**ELF5A-3 (Eukaryotic translation initiation factor 5A-3) in Arabidopsis thaliana**

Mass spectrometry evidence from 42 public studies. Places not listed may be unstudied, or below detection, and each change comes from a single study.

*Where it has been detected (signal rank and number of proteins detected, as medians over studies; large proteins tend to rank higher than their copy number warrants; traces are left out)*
  dry seed  no. 91 of 2800 (1 study)
  seed  no. 150 of 1400 (3 studies, 140 to 460)
  mature pollen  no. 470 of 3700 (1 study)
  embryo  no. 560 of 1900 (1 study)
  root  no. 1300 of 5700 (6 studies, 1100 to 4300)
  whole plant  no. 1200 of 4600 (5 studies, 860 to 3100)
  seedling  no. 1600 of 4700 (11 studies, middle half 1200 to 2000)
  cell suspension culture  no. 1600 of 4800 (1 study)
  shoot  no. 2000 of 6000 (3 studies, 1900 to 3200)
  cultured cells  no. 1600 of 3500 (3 studies, 1100 to 2000)
  leaf  no. 1900 of 3700 (3 studies, 1200 to 2100)
  rosette  no. 2300 of 4600 (2 studies, 1700 to 3000)

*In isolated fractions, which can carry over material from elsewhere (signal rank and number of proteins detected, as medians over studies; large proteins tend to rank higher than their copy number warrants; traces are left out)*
  seed, monosomes  no. 180 of 6300 (1 study)
  germinating seed, heat-stable proteome  no. 110 of 490 (1 study)
  cell suspension culture, soluble fraction  no. 430 of 6000 (1 study)
  seed, polysomes  no. 450 of 5300 (1 study)

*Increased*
  seeds of Arabidopsis thaliana accession Cvi-0 vs seeds of Arabidopsis thaliana accession Col-0; Cvi-0 vs Col-0, imbibed seeds, monosomal fraction: 4.3× (n=3)
  seeds of Arabidopsis thaliana accession Cvi-0 vs seeds of Arabidopsis thaliana accession Col-0; Cvi-0 vs Col-0, imbibed seeds, polysomal fraction: 3.3× (n=3)
  seedlings of Arabidopsis thaliana Col-0; gun1-101 clpc1 double mutant (20 days) vs wild type (11 days): 1.6× (n=3)
  seedlings of Arabidopsis thaliana Col-0; 150 mM NaCl for 2 days vs untreated, in Col-0: 2.1× (n=3)
  6-day-old Arabidopsis thaliana gun1-102 mutant seedlings; lincomycin vs untreated, in gun1-102 mutant: 1.9× (n=3)
  whole Arabidopsis thaliana plants; var1-1 mutant vs wild type, under cold stress at 12 °C: 2.8× (n=3)

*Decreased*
  rosette leaves of Arabidopsis thaliana Col-0 plants; combined high light and chilling stress (72 h) vs control conditions, in Col-0: 1.7× (n=3)
  seeds of Arabidopsis thaliana Col-0; 48 h vs 26 h after imbibition: 2.7× (n=3)
  whole seedlings of Arabidopsis thaliana Col-0 grown 3 days in the dark; 24 h white light vs 0 h (etiolated): 1.6× (n=3)
  whole seedlings of Arabidopsis thaliana Col-0 grown 3 days in the dark; 48 h white light vs 0 h (etiolated): 2.3× (n=3)
  whole seedlings of Arabidopsis thaliana Col-0 grown 3 days in the dark; 72 h white light vs 0 h (etiolated): 2.4× (n=3)
  whole seedlings of Arabidopsis thaliana Col-0 grown 3 days in the dark; 96 h white light vs 0 h (etiolated): 2.4× (n=3)

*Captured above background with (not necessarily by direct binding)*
  streptavidin pull-downs from 7-day-old Arabidopsis thaliana seedlings expressing TurboID-Venus-ROP6 vs streptavidin pull-downs from 7-day-old Arabidopsis thaliana seedlings expressing TurboID-YFP; TurboID-ROP6 pull-down vs TurboID-YFP alone, both IAA-treated: 2.7× (n=3)